**Staphylococcus aureus sdaAA – L-serine dehydratase**

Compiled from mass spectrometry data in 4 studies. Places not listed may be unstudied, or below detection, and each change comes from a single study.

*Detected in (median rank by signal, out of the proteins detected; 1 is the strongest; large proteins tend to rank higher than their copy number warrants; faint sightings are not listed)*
* cultured cells | #800 of 1600 (2 studies, 330 to 1300)

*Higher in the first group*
* cells of Staphylococcus aureus USA300 LAC grown in TSB | 6 h vs 3 h of growth | 2.3× (n=4)

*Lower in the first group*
* Staphylococcus aureus USA300 LAC wild-type cells grown in TSB | 500 µM 2,2-dipyridyl (6 h) vs untreated | quantified only in untreated (n=3)
* Staphylococcus aureus USA300 Lac (JE2) cells | 6 µM L15 (5 h) vs DMSO | 2.8× (n=4)